# Arabidopsis thaliana At5g54750 – Trafficking protein particle complex subunit

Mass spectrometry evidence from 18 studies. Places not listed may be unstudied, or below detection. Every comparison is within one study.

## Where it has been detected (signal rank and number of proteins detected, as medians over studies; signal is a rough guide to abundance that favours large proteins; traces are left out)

- root; #1000 of 7600 (3 studies, 960 to 1200)
- shoot; #1200 of 6100 (2 studies, 1000 to 1300)
- rosette; #1200 of 4000 (2 studies, 930 to 1400)
- dry seed; #1500 of 2800 (1 study)
- leaf epidermis; #1800 of 3700 (1 study)
- seedling; #2000 of 4300 (5 studies, 1600 to 2800)
- leaf; #1900 of 3700 (2 studies, 1900 to 2000)
- whole plant; #2100 of 4500 (4 studies, 1500 to 2800)
- leaf epidermis (Arabidopsis thaliana with Fusarium graminearum); #2000 of 3600 (1 study)

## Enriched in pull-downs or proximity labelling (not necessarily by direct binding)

- GFP-FREE1 pull-down vs GFP alone — anti-GFP pull-downs from Arabidopsis thaliana seedlings — quantified only in GFP-FREE1 (n=3)